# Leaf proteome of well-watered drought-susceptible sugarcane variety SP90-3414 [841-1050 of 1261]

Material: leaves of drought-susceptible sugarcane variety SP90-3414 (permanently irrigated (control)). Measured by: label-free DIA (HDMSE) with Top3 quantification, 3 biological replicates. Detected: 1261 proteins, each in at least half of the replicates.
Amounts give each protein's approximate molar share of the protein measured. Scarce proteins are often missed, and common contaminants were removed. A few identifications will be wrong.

| id | protein | matched species | abundance (%) | detected in |
| --- | --- | --- | --- | --- |
| SCCCLR1001B10 | splicing factor u2af 65 kda subunit |  | 0.024 | 3/3 |
| SCCCLR1C06F07 | t-complex protein 1 subunit gamma |  | 0.024 | 3/3 |
| SCCCCL4005D12 | 26s proteasome regulatory subunit |  | 0.024 | 3/3 |
| SCJLRT1021D04 | disease resistance response protein 206-like |  | 0.024 | 2/3 |
| SCCCLR2002H12 | ran-binding protein 1 |  | 0.024 | 2/3 |
| SCCCLR2002C01 | 40s ribosomal protein s9 |  | 0.023 | 3/3 |
| SCCCLR2002A05 | 40s ribosomal protein s16 |  | 0.023 | 3/3 |
| SCQGLR1062G06 | ferredoxin-dependent glutamate chloroplast precursor |  | 0.023 | 3/3 |
| SCJFRT2059G11 | histidinol dehydrogenase |  | 0.023 | 3/3 |
| SCSFST3077C11 | ankyrin repeat domain protein expressed |  | 0.023 | 2/3 |
| SCCCCL1002F12.b | enoyl-acp reductase |  | 0.023 | 3/3 |
| SCUTLR1037C06 | atp binding protein |  | 0.023 | 3/3 |
| SCCCLR1022E06 | 26s proteasome regulatory particle triple-a atpase subunit4 |  | 0.023 | 3/3 |
| SCEQRZ3093D11 | 30s ribosomal protein s6 chloroplastic-like |  | 0.023 | 2/3 |
| SCCCSD2092A12 | thylakoid membrane protein slr0575-like |  | 0.023 | 3/3 |
| SCBFLR1026E05 |  |  | 0.023 | 3/3 |
| SCMCST1057B07 | eukaryotic translation initiation factor 5a2 |  | 0.023 | 3/3 |
| SCVPRT2081D11 | flavoprotein wrba-like isoform 1 |  | 0.023 | 3/3 |
| SCRFSB1021A11 | mrna binding protein precursor |  | 0.023 | 3/3 |
| SCEZLR1031A01 | hypothetical protein SORBIDRAFT_04g022740 | Sorghum bicolor | 0.023 | 2/3 |
| SCEZSB1091A07 | glucose-6-phosphate isomerase |  | 0.023 | 2/3 |
| SCJFRZ2015G01 | 60s ribosomal protein l18 |  | 0.023 | 2/3 |
| SCCCCL3005C01.b | 40s ribosomal protein s3a |  | 0.022 | 3/3 |
| SCCCCL4005C02 | eukaryotic translation initiation factor 2 gamma subunit |  | 0.022 | 2/3 |
| SCCCLR2C02C11 | 60s ribosomal protein l38 |  | 0.022 | 2/3 |
| SCVPHR1095E09 | serine threonine kinase-like protein |  | 0.022 | 3/3 |
| SCQSLR1040D11 | -dihydroxy-3-keto-5-methylthiopentene dioxygenase 2-like |  | 0.022 | 2/3 |
| SCCCLR1070G05 |  |  | 0.022 | 3/3 |
| SCCCRZ2C03D05 | glutamate decarboxylase |  | 0.022 | 3/3 |
| SCAGLB1070B12 | crooked neck protein |  | 0.022 | 2/3 |
| SCCCRZ1C01A05 | nls receptor |  | 0.022 | 3/3 |
| SCCCLR2002D08 | translocon tic40 |  | 0.022 | 3/3 |
| SCJLFL3014H03 | hypothetical protein SORBIDRAFT_04g010390 | Sorghum bicolor | 0.022 | 2/3 |
| SCQGLR2032D01 | aminoacylase-1 precursor |  | 0.022 | 3/3 |
| SCRFLR2021B05 | regulator of ribonuclease activity a |  | 0.022 | 3/3 |
| SCCCRT1003F01 | cytosolic glutathione reductase |  | 0.022 | 2/3 |
| SCCCLR1C06C11 | atp-citrate synthase beta chain protein 1-like |  | 0.022 | 3/3 |
| SCCCRZ1003D03 | aminoacylase-1 precursor |  | 0.022 | 3/3 |
| SCCCCL4006C07 | 26s proteasome regulatory particle triple-a atpase subunit6 |  | 0.022 | 3/3 |
| SCMCST1051A03 | hypothetical protein SORBIDRAFT_06g028450 | Sorghum bicolor | 0.022 | 3/3 |
| SCBFRZ2017A10 | serine carboxypeptidase-like precursor |  | 0.022 | 3/3 |
| SCEQRT2090H11 | transducin wd-40 repeat |  | 0.022 | 3/3 |
| SCBGLR1098A04 | lsm sm-like protein family member |  | 0.021 | 3/3 |
| SCCCCL3120D10.b | catalase- expressed |  | 0.021 | 3/3 |
| SCMCCL6051E03 | lysosomal alpha-mannosidase-like |  | 0.021 | 3/3 |
| SCSGHR1071C12 | quinone oxidoreductase |  | 0.021 | 3/3 |
| SCAGLR1021F12 | argininosuccinate synthase |  | 0.021 | 3/3 |
| SCQGLB1039E12 | hypothetical protein SORBIDRAFT_03g032710 | Sorghum bicolor | 0.021 | 3/3 |
| SCCCCL3120A08.b | nadp-dependent d-sorbitol-6-phosphate dehydrogenase |  | 0.021 | 2/3 |
| SCCCCL3003D05.b | nadh-ubiquinone oxidoreductase 51 kda subunit |  | 0.021 | 3/3 |
| SCEPCL6018F02 | glycyl-trna synthetase |  | 0.021 | 3/3 |
| SCQGLB1027C07 | vip3 protein |  | 0.021 | 3/3 |
| SCCCLR2C02F03 | cytochrome b5 |  | 0.021 | 3/3 |
| SCBGSD1049A12 | serine--glyoxylate aminotransferase |  | 0.021 | 3/3 |
| SCEZLR1009B09 | actin 1 |  | 0.021 | 3/3 |
| SCCCST1003B03 | uroporphyrinogen chloroplastic |  | 0.021 | 2/3 |
| SCCCLR1C05G02 | 3-ketoacyl- thiolase peroxisomal precursor |  | 0.021 | 3/3 |
| SCEZRZ1017B08 |  |  | 0.021 | 3/3 |
| SCUTAD1032C08 | magnesium-protoporphyrin ix methyltransferase |  | 0.021 | 3/3 |
| SCCCFL5002B01 | fruit protein pkiwi502 |  | 0.021 | 2/3 |
| SCJFRT2058G10 | thioredoxin-like protein 5 |  | 0.021 | 3/3 |
| SCCCLR1001H04 | ubiquinol-cytochrome c reductase complex 14 kda protein |  | 0.021 | 3/3 |
| SCCCCL3080H03 | glutamate dehydrogenase |  | 0.021 | 2/3 |
| SCJFRZ1007F10 | es43 protein |  | 0.02 | 3/3 |
| SCCCLR1078C01 | rna binding protein |  | 0.02 | 2/3 |
| SCCCCL3004C10.b | transaminase transferring nitrogenous groups |  | 0.02 | 3/3 |
| SCCCRZ2001F12 | aluminum-induced protein |  | 0.02 | 3/3 |
| SCEQAM1036A06 | sucrose-phosphate synthase |  | 0.02 | 3/3 |
| SCAGRT2041G07 | dihydrolipoamide s-acetyltransferase |  | 0.02 | 3/3 |
| SCCCCL3140F07 | plasminogen activator inhibitor 1 rna-binding protein |  | 0.02 | 2/3 |
| SCCCLR1077B12 | pdil2-2 - zea mays protein disulfide isomerase |  | 0.02 | 3/3 |
| SCAGLR1021D02 | ubiquitin-conjugating enzyme e2 n |  | 0.02 | 3/3 |
| SCRURT2010D12 | diaminopimelate epimerase |  | 0.02 | 2/3 |
| SCMCRT2102A01 | 14-3-3-like protein a |  | 0.02 | 2/3 |
| SCCCLR1C01B10 | hydroxyacylglutathione hydrolase mitochondrial-like |  | 0.02 | 3/3 |
| SCCCRT2002C02 | stem-specific protein tsjt1 |  | 0.02 | 3/3 |
| SCUTLR1058A12 | cytochrome heme protein |  | 0.02 | 3/3 |
| SCQGLR1041C05 | 60s ribosomal protein l27a-3 |  | 0.02 | 3/3 |
| SCEQRT2025H02 | hypothetical protein SORBIDRAFT_02g042960 | Sorghum bicolor | 0.02 | 3/3 |
| SCSFLR2009H09 | cytosolic chaperonin delta-subunit |  | 0.02 | 3/3 |
| SCCCCL6005C02 | eukaryotic translation initiation factor 2 alpha subunit |  | 0.02 | 3/3 |
| SCUTLR2015A03 | peptidyl-prolyl cis-trans isomerase nima-interacting 4 |  | 0.02 | 3/3 |
| SCQGLR1062G10 | c-1-tetrahydrofolate cytoplasmic |  | 0.02 | 3/3 |
| SCVPRZ2035F03 | peroxidase 2-like |  | 0.019 | 3/3 |
| SCRLSD1009H10 | hypothetical protein SORBIDRAFT_04g001270 | Sorghum bicolor | 0.019 | 3/3 |
| SCCCLR1067G06 | translocon tic40 |  | 0.019 | 2/3 |
| SCBGLR1120F10 | 60s ribosomal protein l17 |  | 0.019 | 3/3 |
| SCRUFL3066B06.b | 40s ribosomal protein s14 |  | 0.019 | 3/3 |
| SCAGSB1086G11 | chaperone clpb expressed |  | 0.019 | 3/3 |
| SCVPRT2080F12 | dead-box atp-dependent rna helicase 56-like |  | 0.019 | 3/3 |
| SCEPAM2053F09 | cyclase dehydrase family protein |  | 0.019 | 3/3 |
| SCCCCL4001D12 | cyanate hydratase |  | 0.019 | 3/3 |
| SCCCCL4002B05 | t-complex protein 1 subunit epsilon |  | 0.019 | 2/3 |
| SCCCLB1021E12 | protoporphyrinogen ix oxidase 1 |  | 0.019 | 3/3 |
| SCJLLR1011C10 | aspartate aminotransferase |  | 0.019 | 3/3 |
| SCQSFL3037B03.b | beta-phosphoglucomutase-like protein |  | 0.019 | 3/3 |
| SCCCLR1C10E12 | 60s ribosomal protein l7-1 |  | 0.019 | 2/3 |
| SCCCLB1025G07 | methylthioribose kinase |  | 0.019 | 3/3 |
| SCCCRZ1002G07 | sucrose synthase 2 |  | 0.019 | 2/3 |
| SCVPLR1049C03 | methylmalonate semi-aldehyde dehydrogenase |  | 0.019 | 2/3 |
| SCCCRZ2001B06 | gtpase sar1 |  | 0.019 | 3/3 |
| SCBFFL5074C09 | alpha- -glucan-protein synthase 1 |  | 0.018 | 2/3 |
| SCACLR1036F06 | hydroxymethylbutenyl 4-diphosphate synthase |  | 0.018 | 3/3 |
| SCACLR1036D07 | hypothetical protein SORBIDRAFT_05g004140 | Sorghum bicolor | 0.018 | 2/3 |
| SCBFRZ2050C06 | glutathione reductase |  | 0.018 | 3/3 |
| SCJLFL3015D04 | degp1 |  | 0.018 | 2/3 |
| SCQGLR1062B09 | gibberellin receptor gid1l2 |  | 0.018 | 2/3 |
| SCCCLR2001H05 | alcohol dehydrogenase 1 |  | 0.018 | 3/3 |
| SCEQLR1007G01 | 3-n-debenzoyl-2-deoxytaxol n-benzoyltransferase |  | 0.018 | 2/3 |
| SCACLR1127G07 | gamma-interferon-inducible lysosomal thiol reductase precursor |  | 0.018 | 2/3 |
| SCCCCL4010C01 | cystathionin beta synthase protein |  | 0.018 | 2/3 |
| SCCCLR1024D10 | 40s ribosomal protein s13 |  | 0.018 | 2/3 |
| SCJLLR1054H06 | pur alpha-1 |  | 0.018 | 2/3 |
| SCSGCL6072E02 |  |  | 0.018 | 3/3 |
| SCCCRT1001G12 | bacterial-induced peroxidase precursor |  | 0.018 | 2/3 |
| SCACLR1127E10 | nadh-ubiquinone oxidoreductase kda subunit |  | 0.018 | 3/3 |
| SCCCST1C06G09 | glyoxylate reductase |  | 0.018 | 2/3 |
| SCCCCL3120F07 | proteasome subunit beta type 4 precursor |  | 0.018 | 2/3 |
| SCCCCL4011H08 | pyrophosphate--fructose 6-phosphate 1-phosphotransferase beta subunit |  | 0.017 | 3/3 |
| SCCCLR2001A06 | auxin-induced protein pcnt115 |  | 0.017 | 3/3 |
| SCJLRT2051F02 | utp--glucose-1-phosphate uridylyltransferase-like |  | 0.017 | 3/3 |
| SCCCLR1022H03 | glycine cleavage system h protein 1 |  | 0.017 | 2/3 |
| SCCCRZ1004B05 | topless-related protein 1-like |  | 0.017 | 3/3 |
| SCRFAD1120B10 | aspartate-semialdehyde dehydrogenase |  | 0.017 | 2/3 |
| SCQSRT2035D10 | abscisic stress ripening protein 2 |  | 0.017 | 2/3 |
| SCMCRZ3064A10 | protoporphyrinogen ix oxidase 1 |  | 0.017 | 3/3 |
| SCCCLR1069B09 | caffeoyl- 3-o-methyltransferase 1 |  | 0.017 | 3/3 |
| SCSFLR2031H06 | cytochrome c oxidase subunit vb precursor |  | 0.017 | 3/3 |
| SCRLLB2034C10 | protein binding protein |  | 0.017 | 2/3 |
| SCCCRZ2001B07 | gda1 cd39 family expressed |  | 0.017 | 2/3 |
| SCAGSD2039B04 | sex determination protein tasselseed 2 |  | 0.017 | 2/3 |
| SCVPFL3048C02 | hypothetical protein SORBIDRAFT_04g028110 | Sorghum bicolor | 0.017 | 2/3 |
| SCCCLR1C03B10 |  | Oryza sativa | 0.017 | 3/3 |
| SCCCCL5004D04 | cinnamoyl reductase-like 2a |  | 0.017 | 3/3 |
| SCEZLB1012H08 | actin-like protein 6a |  | 0.017 | 3/3 |
| SCUTAM2005A11 | hypothetical protein SORBIDRAFT_01g011580 | Sorghum bicolor | 0.017 | 2/3 |
| SCBFRZ2017C11 |  |  | 0.017 | 3/3 |
| SCSGLV1008A09 | upf0308 chloroplast expressed |  | 0.017 | 2/3 |
| SCBGST3112A04 | electron transporter thiol-disulfide exchange intermediate |  | 0.017 | 3/3 |
| SCCCLB1025H11 | protein transporter |  | 0.017 | 2/3 |
| SCEZLB1012C10 | soluble inorganic pyrophosphatase |  | 0.017 | 3/3 |
| SCCCLR1001H11 |  |  | 0.017 | 2/3 |
| SCEZSD1080E02 | hypothetical protein SORBIDRAFT_09g028940 | Sorghum bicolor | 0.017 | 2/3 |
| SCCCLR1048C08 | zinc finger c-x8-c-x5-c-x3-h type family protein |  | 0.017 | 3/3 |
| SCVPLR2027A09 | nucleic acid binding protein |  | 0.016 | 2/3 |
| SCJLLR1106F03 | 20 kda chloroplastic-like |  | 0.016 | 3/3 |
| SCBFSB1045E12.b | nucleic acid binding protein |  | 0.016 | 3/3 |
| SCCCLR1C03E08 | grx_s17 - glutaredoxin subgroup ii |  | 0.016 | 3/3 |
| SCCCLR1070H07 | nadh dehydrogenase |  | 0.016 | 2/3 |
| SCBGLR1119D03 | protochlorophyllide reductase a |  | 0.016 | 2/3 |
| SCMCCL6053E09 | tryptophan synthase beta-subunit |  | 0.016 | 3/3 |
| SCEQLB1065E01 | nuclear migration protein nudc |  | 0.016 | 2/3 |
| SCCCCL4014A08 | geranylgeranyl pyrophosphate synthase 4 |  | 0.016 | 2/3 |
| SCRLFL4025E09 | ribokinase-like isoform 1 |  | 0.016 | 2/3 |
| SCRLAD1042E05 | hypothetical protein SORBIDRAFT_09g002740 | Sorghum bicolor | 0.016 | 3/3 |
| SCCCLR1024F01 |  |  | 0.016 | 2/3 |
| SCEQRT2025E08 | tubulin alpha-2 chain-like |  | 0.016 | 3/3 |
| SCEQLR1091D05 | 60s ribosomal protein l5-1 |  | 0.016 | 2/3 |
| SCCCLR1079G07 | 60s ribosomal protein l37a |  | 0.016 | 2/3 |
| SCVPLR2027B06 | ubiquitin-associated ts-n domain-containing |  | 0.016 | 2/3 |
| SCEPAM1021H11 | hypothetical protein SORBIDRAFT_03g046910 | Sorghum bicolor | 0.016 | 2/3 |
| SCQGLB1039D07 | 2-isopropylmalate synthase b |  | 0.016 | 3/3 |
| SCEZRZ1012H03 | hypothetical protein SORBIDRAFT_01g011580 | Sorghum bicolor | 0.016 | 2/3 |
| SCCCRT2002B03 | 40s ribosomal protein s14 |  | 0.016 | 2/3 |
| SCCCLR1001G08 | eukaryotic translation initiation factor 5-like |  | 0.016 | 3/3 |
| SCBGLR1082B02 | splicing factor 3b subunit expressed |  | 0.016 | 2/3 |
| SCCCLR1C02F04 | ma3 domain-containing protein |  | 0.016 | 2/3 |
| SCCCCL3140B03 | xylose isomerase |  | 0.016 | 2/3 |
| SCJFSB1012D05 | l-ascorbate peroxidase |  | 0.015 | 3/3 |
| SCQSRT1035E10 | phosphoserine aminotransferase |  | 0.015 | 2/3 |
| SCEPSD2006F07 | acyl- -binding protein |  | 0.015 | 2/3 |
| SCCCST2003F12 | bifunctional aspartokinase homoserine dehydrogenase |  | 0.015 | 3/3 |
| SCQGRT1039H01 | tripeptidyl peptidase ii |  | 0.015 | 2/3 |
| SCAGRT2039E04 | aspartate mitochondrial-like |  | 0.015 | 2/3 |
| SCJLRT1019H04 | aspartate aminotransferase |  | 0.015 | 3/3 |
| SCCCCL2001F11.b |  |  | 0.015 | 2/3 |
| SCRFLR2037A12 | latex-abundant protein |  | 0.015 | 2/3 |
| SCCCRZ2C04H01 | ubiquitin-conjugating enzyme spm2 |  | 0.015 | 2/3 |
| SCCCLR1070A12 | dihydrolipoyllysine-residue succinyltransferase component of 2-oxoglutarate dehydrogenase complex |  | 0.015 | 3/3 |
| SCEQLR1093B12 | transposon protein |  | 0.015 | 2/3 |
| SCCCCL4006A03 | 40s ribosomal protein s3a |  | 0.015 | 2/3 |
| SCVPLR2012H02 | rna binding protein 45 |  | 0.015 | 2/3 |
| SCEZRZ1016H12 | isoflavone expressed |  | 0.015 | 2/3 |
| SCJFRZ3C07H07.b |  |  | 0.015 | 3/3 |
| SCEPAM1024G02 | gtp-binding protein |  | 0.015 | 2/3 |
| SCBGRT3073A05 | skp1-like protein 1a |  | 0.015 | 2/3 |
| SCCCRZ2001D09 | substrate binding domain containing expressed |  | 0.015 | 2/3 |
| SCCCLR1070E06 | eukaryotic translation initiation factor 5a2 |  | 0.015 | 3/3 |
| SCCCRZ1C01A11 | eukaryotic translation initiation factor 2 beta subunit |  | 0.015 | 3/3 |
| SCJLAM1062A07 | nucleic acid-binding nucleotide-binding protein |  | 0.015 | 3/3 |
| SCVPLR1049F01 | 26s proteasome regulatory particle triple-a atpase subunit5a |  | 0.015 | 2/3 |
| SCCCLR2001H02 | ramosa 1 enhancer locus 2 |  | 0.015 | 3/3 |
| SCSGRZ3061A08 | serine mitochondrial expressed |  | 0.015 | 3/3 |
| SCMCLR1010F05 | rhodanese family |  | 0.015 | 3/3 |
| SCEZLR1052C03 | sucrose synthase |  | 0.015 | 2/3 |
| SCCCCL4006D02 | dag protein |  | 0.015 | 2/3 |
| SCJLRT1022G04 | glutathione s-transferase zeta class |  | 0.015 | 2/3 |
| SCSGLR1045H04 | atp-dependent clp protease atp-binding subunit clpa |  | 0.014 | 2/3 |
| SCACCL6010B12 | protein translocase subunit chloroplastic-like |  | 0.014 | 3/3 |
| SCSFHR1046G01 | fk506-binding protein 2-1 precursor |  | 0.014 | 2/3 |
| SCUTLR2023F06 | cytochrome c |  | 0.014 | 2/3 |
| SCCCLR1C07G09 | apospory-associated protein c |  | 0.014 | 3/3 |
| SCSFRT2070A04 | protein lrp16 |  | 0.014 | 2/3 |
| SCSFRT2068F11 | filamentation temperature-sensitive h 2b |  | 0.014 | 2/3 |
| SCEQRT1026G06 | phosphoglucomutase chloroplast |  | 0.014 | 2/3 |
| SCVPRZ2039D07 | vacuolar atp synthase subunit c |  | 0.014 | 3/3 |
| SCQSLR1089A11 | carotenoid cleavage dioxygenase |  | 0.014 | 2/3 |
| SCJFRT2057C03 | aspartyl-trna synthetase |  | 0.014 | 2/3 |
| SCEPRZ1008F11 | threonine synthase |  | 0.014 | 3/3 |
| SCCCLR1068D08 | proteasome subunit beta type 7-a precursor |  | 0.014 | 2/3 |